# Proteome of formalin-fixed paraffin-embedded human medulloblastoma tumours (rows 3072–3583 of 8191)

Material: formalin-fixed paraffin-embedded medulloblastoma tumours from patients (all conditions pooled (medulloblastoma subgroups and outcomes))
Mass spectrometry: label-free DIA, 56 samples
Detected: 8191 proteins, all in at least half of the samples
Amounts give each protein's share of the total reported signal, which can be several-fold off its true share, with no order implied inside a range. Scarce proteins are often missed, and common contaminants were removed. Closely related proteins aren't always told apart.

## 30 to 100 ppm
Gene	Protein id
AACS	Q86V21
AAK1	Q2M2I8
AAMDC	Q9H7C9
ACAP2	Q15057
ACSF3	Q4G176
ADARB1	P78563
ADI1	Q9BV57
AFAP1	Q8N556
AFM	P43652
AGAP1	Q9UPQ3
AKAP8L	Q9ULX6
AKR1C3	P42330
ALG9	Q9H6U8
ALKBH4	Q9NXW9
ALOX5AP	P20292
ANAPC7	Q9UJX3
ANKHD1	Q8IWZ3
ANKRD17	O75179
AP3B1	O00203
ARHGDIB	P52566
ARHGEF1	Q92888
ARHGEF12	Q9NZN5
ARIH1	Q9Y4X5
ARIH2	O95376
ARL15	Q9NXU5
ARL5A	Q9Y689
ARMC6	Q6NXE6
ARPC1B	O15143
ARSA	P15289
ASCC2	Q9H1I8
ASF1A	Q9Y294
ASL	P04424
ATG3	Q9NT62
ATL3	Q6DD88
ATP5MK	Q96IX5
ATP6AP2	O75787
ATP6V1C1	P21283
ATP8A1	Q9Y2Q0
BABAM1	Q9NWV8
BAG3	O95817
BID	P55957
BIN1	O00499
BMI1	P35226
BPTF	Q12830
BRAT1	Q6PJG6
BROX	Q5VW32
BRSK2	Q8IWQ3
BTN2A1	Q7KYR7
BUD13	Q9BRD0
BUD23	O43709
BUD31	P41223
BYSL	Q13895
C17orf75	Q9HAS0
C19orf25	Q9UFG5
C1orf198	Q9H425
C1QB	P02746
C1S	P09871
C5	P01031
C6	P13671
CAMK1D	Q8IU85
CAMKK2	Q96RR4
CAMLG	P49069
CAMSAP1	Q5T5Y3
CAMSAP3	Q9P1Y5
CAMTA2	O94983
CARMIL1	Q5VZK9
CAVIN2	O95810
CBFB	Q13951
CCDC9	Q9Y3X0
CCNK	O75909
CD248	Q9HCU0
CD9	P21926
CDC23	Q9UJX2
CDC42EP4	Q9H3Q1
CELSR3	Q9NYQ7
CENPA	P49450
CEP97	Q8IW35
CHD2	O14647
CHGB	P05060
CHKA	P35790
CHKB	Q9Y259
CHL1	O00533
CHORDC1	Q9UHD1
CHP1	Q99653
CISD1	Q9NZ45
CLCC1	Q96S66
CLPX	O76031
CNTFR	P26992
CNTNAP1	P78357
COG3	Q96JB2
COG4	Q9H9E3
COG5	Q9UP83
COL11A1	P12107
COMMD2	Q86X83
COMMD9	Q9P000
COQ9	O75208
CPNE2	Q96FN4
CRTAP	O75718
CRYZL1	O95825
CSRP2	Q16527
CSTF2T	Q9H0L4
CTDP1	Q9Y5B0
CTSS	P25774
CTTNBP2	Q8WZ74
CUL4A	Q13619
CUX1	P39880
CXorf38	Q8TB03
DAG1	Q14118
DAP	P51397
DAP3	P51398
DCAF1	Q9Y4B6
DDB2	Q92466
DDX41	Q9UJV9
DERA	Q9Y315
DGUOK	Q16854
DHRS13	Q6UX07
DHRSX	Q8N5I4
DHTKD1	Q96HY7
DIP2C	Q9Y2E4
DIRAS1	O95057
DIS3L2	Q8IYB7
DLG1	Q12959
DMAC2L	Q99766
DMAP1	Q9NPF5
DNAAF10	Q96MX6
DNAJA3	Q96EY1
DNAJB6	O75190
DNAJC19	Q96DA6
DNAL4	O96015
DNPH1	O43598
DPP9	Q86TI2
DTNA	Q9Y4J8
DTX3	Q8N9I9
DUS3L	Q96G46
EARS2	Q5JPH6
EBF3	Q9H4W6
ECI2	O75521
EED	O75530
EEFSEC	P57772
EFEMP2	O95967
EFNB1	P98172
EI24	O14681
EIF3K	Q9UBQ5
EIF3M	Q7L2H7
EIF4G3	O43432
ELANE	P08246
ELP2	Q6IA86
EMC10	Q5UCC4
EMG1	Q92979
EMILIN3	Q9NT22
ENDOG	Q14249
ENPEP	Q07075
ERBB4	Q15303
ERBIN	Q96RT1
ERCC2	P18074
ERMP1	Q7Z2K6
EXD2	Q9NVH0
EXOSC7	Q15024
FAM114A2	Q9NRY5
FAM117B	Q6P1L5
FAM241B	Q96D05
FAM50A	Q14320
FAM91A1	Q658Y4
FBXL20	Q96IG2
FBXO2	Q9UK22
FBXO45	P0C2W1
FER	P16591
FERRY3	Q9NQ89
FHL1	Q13642
FHL3	Q13643
FKBP5	Q13451
FLAD1	Q8NFF5
FRG1	Q14331
FRYL	O94915
FSD1L	Q9BXM9
GABBR1	Q9UBS5
GADD45GIP1	Q8TAE8
GALE	Q14376
GALK2	Q01415
GALNT2	Q10471
GDAP2	Q9NXN4
GGPS1	O95749
GIMAP4	Q9NUV9
GLMN	Q92990
GLRX	P35754
GM2A	P17900
GMEB2	Q9UKD1
GNB4	Q9HAV0
GNL2	Q13823
GOLT1B	Q9Y3E0
GOPC	Q9HD26
GPC1	P35052
GPSM2	P81274
GRAMD1A	Q96CP6
GRPEL1	Q9HAV7
GRWD1	Q9BQ67
GSE1	Q14687
GTF2A1	P52655
HDAC3	O15379
HEATR1	Q9H583
HECA	Q9UBI9
HECTD1	Q9ULT8
HERC4	Q5GLZ8
HGH1	Q9BTY7
HIKESHI	Q53FT3
HIRIP3	Q9BW71
HLA-B	P01889
HLA-DRA	P01903
HLA-DRB1	P01911
HLTF	Q14527
HM13	Q8TCT9
HMBS	P08397
HOOK3	Q86VS8
HSD17B7	P56937
HVCN1	Q96D96
IFIT5	Q13325
IGF1R	P08069
IGFALS	P35858
IGHA2	P01877
INTS10	Q9NVR2
INTS13	Q9NVM9
ISOC2	Q96AB3
ITGA3	P26006
ITGB2	P05107
ITGB4	P16144
JAM3	Q9BX67
KALRN	O60229
KDM2B	Q8NHM5
KEAP1	Q14145
KIDINS220	Q9ULH0
KIF11	P52732
KIFBP	Q96EK5
KLKB1	P03952
KRR1	Q13601
LDAH	Q9H6V9
LGALSL	Q3ZCW2
LHPP	Q9H008
LRG1	P02750
LRPAP1	P30533
LRRC4B	Q9NT99
LRSAM1	Q6UWE0
LSG1	Q9H089
LTBP2	Q14767
LYSMD2	Q8IV50
LZTFL1	Q9NQ48
MAGED4	Q96JG8
MAGT1	Q9H0U3
MAP2K4	P45985
MAPK8	P45983
MARK2	Q7KZI7
MATN2	O00339
MAVS	Q7Z434
MEAF6	Q9HAF1
MED1	Q15648
MED14	O60244
MED18	Q9BUE0
MED24	O75448
MEMO1	Q9Y316
MGMT	P16455
MGST3	O14880
MICAL1	Q8TDZ2
MIEN1	Q9BRT3
MIOS	Q9NXC5
MIX23	Q4VC31
MKI67	P46013
MLH1	P40692
MMS19	Q96T76
MOB2	Q70IA6
MOB4	Q9Y3A3
MRGBP	Q9NV56
MROH1	Q8NDA8
MRPL1	Q9BYD6
MRPL13	Q9BYD1
MRPL24	Q96A35
MRPL3	P09001
MRPL44	Q9H9J2
MRPL47	Q9HD33
MRPL55	Q7Z7F7
MRPL58	Q14197
MRPL9	Q9BYD2
MRPS17	Q9Y2R5
MRPS24	Q96EL2
MRPS25	P82663
MSH3	P20585
MT-CO1	P00395
MTARC2	Q969Z3
MTFR1L	Q9H019
MTHFD1L	Q6UB35
MTMR1	Q13613
MYH11	P35749
MYH14	Q7Z406
MYT1	Q01538
NAA25	Q14CX7
NAA50	Q9GZZ1
NCAPD2	Q15021
NDRG4	Q9ULP0
NDUFAB1	O14561
NDUFAF2	Q8N183
NDUFB2	O95178
NDUFS4	O43181
NELL2	Q99435
NF1	P21359
NFIC	P08651
NFS1	Q9Y697
NME7	Q9Y5B8
NMT2	O60551
NOL11	Q9H8H0
NOP10	Q9NPE3
NOP16	Q9Y3C1
NRDC	O43847
NRM	Q8IXM6
NSDHL	Q15738
NUCB2	P80303
NUP35	Q8NFH5
NUP62	P37198
OGFR	Q9NZT2
ORC2	Q13416
OTUD6B	Q8N6M0
PAAF1	Q9BRP4
PAK4	O96013
PARVA	Q9NVD7
PAX6	P26367
PBLD	P30039
PCYT2	Q99447
PDE4D	Q08499
PDK2	Q15119
PDPK1	O15530
PELO	Q9BRX2
PEX5	P50542
PEX5L	Q8IYB4
PHF1	O43189
PHF6	Q8IWS0
PHLDB1	Q86UU1
PIK3R4	Q99570
PITPNC1	Q9UKF7
PLCD3	Q8N3E9
PLCL2	Q9UPR0
PLEKHA5	Q9HAU0
PLPPR4	Q7Z2D5
PLXNA1	Q9UIW2
PMF1	Q6P1K2
PMM2	O15305
PNPLA6	Q8IY17
PNPLA8	Q9NP80
PODXL2	Q9NZ53
POFUT2	Q9Y2G5
POGK	Q9P215
POLR2F	P61218
POMGNT2	Q8NAT1
PPBP	P02775
PPIE	Q9UNP9
PPIP5K2	O43314
PPM1E	Q8WY54
PPM1L	Q5SGD2
PPOX	P50336
PPP1R10	Q96QC0
PPP1R3F	Q6ZSY5
PPP4R3A	Q6IN85
PPP6C	O00743
PPP6R3	Q5H9R7
PRKAG1	P54619
PRKCB	P05771
PRRC2B	Q5JSZ5
PSMG1	O95456
PTDSS2	Q9BVG9
PTEN	P60484
PTGES2	Q9H7Z7
PTP4A1	Q93096
PTPN1	P18031
PTPN12	Q05209
PTRHD1	Q6GMV3
PUM2	Q8TB72
PUM3	Q15397
PXDN	Q92626
PYGL	P06737
RAB12	Q6IQ22
RAB24	Q969Q5
RAB39B	Q96DA2
RAB9A	P51151
RANBP6	O60518
RB1	P06400
RBM34	P42696
RBM4B	Q9BQ04
RDH13	Q8NBN7
REM2	Q8IYK8
RETREG3	Q86VR2
RFC1	P35251
RFX1	P22670
RGL2	O15211
RGMA	Q96B86
RMDN1	Q96DB5
RNASEH2A	O75792
RNF123	Q5XPI4
RPIA	P49247
RPP30	P78346
RPS27	P42677
RSF1	Q96T23
RSRC2	Q7L4I2
RUFY1	Q96T51
RUFY2	Q8WXA3
SCAI	Q8N9R8
SCAMP3	O14828
SCYL2	Q6P3W7
SDCBP	O00560
SEC23B	Q15437
SEC24D	O94855
SERPINA4	P29622
SERPINB9	P50453
SETD1A	O15047
SETD3	Q86TU7
SETD7	Q8WTS6
SGPL1	O95470
SGSH	P51688
SLC12A9	Q9BXP2
SLC25A46	Q96AG3
SLC4A1AP	Q9BWU0
SLC8A2	Q9UPR5
SLC9A6	Q92581
SMAP1	Q8IYB5
SMARCA2	P51531
SMIM20	Q8N5G0
SMOC1	Q9H4F8
SMPD3	Q9NY59
SNAPIN	O95295
SNCA	P37840
SNX15	Q9NRS6
SNX18	Q96RF0
SNX9	Q9Y5X1
SORBS3	O60504
SOS1	Q07889
SPATA20	Q8TB22
STAM2	O75886
STAMBP	O95630
STAT2	P52630
STX8	Q9UNK0
STXBP3	O00186
SUGP1	Q8IWZ8
SUN1	O94901
SUPV3L1	Q8IYB8
SURF6	O75683
SV2A	Q7L0J3
SV2B	Q7L1I2
SYNJ2BP	P57105
SYNRG	Q9UMZ2
TAF9B	Q9HBM6
TANC2	Q9HCD6
TASOR	Q9UK61
TASOR2	Q5VWN6
TBC1D10B	Q4KMP7
TBC1D15	Q8TC07
TBCE	Q15813
TBL3	Q12788
TBXAS1	P24557
TCF12	Q99081
TCF25	Q9BQ70
THTPA	Q9BU02
TIAL1	Q01085
TLE1	Q04724
TM9SF2	Q99805
TMEM192	Q8IY95
TMEM68	Q96MH6
TMEM94	Q12767
TMX2	Q9Y320
TNR	Q92752
TOMM34	Q15785
TOP3B	O95985
TP53I11	O14683
TRAFD1	O14545
TRAPPC12	Q8WVT3
TRAPPC5	Q8IUR0
TRIM24	O15164
TRIM3	O75382
TRIM36	Q9NQ86
TRIM9	Q9C026
TRMT112	Q9UI30
TUSC2	O75896
TYMS	P04818
UBAC1	Q9BSL1
UBE2G2	P60604
UBE2Q1	Q7Z7E8
UBFD1	O14562
UBR1	Q8IWV7
UCKL1	Q9NWZ5
ULK3	Q6PHR2
USP11	P51784
USP22	Q9UPT9
USP24	Q9UPU5
UTP18	Q9Y5J1
VIRMA	Q69YN4
VPS39	Q96JC1
VPS8	Q8N3P4
VTI1B	Q9UEU0
WASF1	Q92558
WASF3	Q9UPY6
WASHC4	Q2M389
WDR81	Q562E7
WIZ	O95785
XKR7	Q5GH72
YARS2	Q9Y2Z4
YEATS4	O95619
YIPF5	Q969M3
YOD1	Q5VVQ6
ZC3H15	Q8WU90
ZCCHC3	Q9NUD5
ZMPSTE24	O75844
ZMYM3	Q14202
ZNF22	P17026
ZNF536	O15090
ZNF768	Q9H5H4
ZPR1	O75312
ZSCAN18	Q8TBC5
ZZEF1	O43149